## Gossypium hirsutum LOC107947504 – EG45-like domain containing protein 1 [A0A1U8NF29]

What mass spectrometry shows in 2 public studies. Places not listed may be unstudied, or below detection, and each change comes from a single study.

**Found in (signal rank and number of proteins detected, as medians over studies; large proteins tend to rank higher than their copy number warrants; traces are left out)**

mature pollen — #410 of 4400 (1 study)
pollen — #240 of 810 (1 study)
pollen, binucleate microspore stage — #3000 of 4500 (1 study)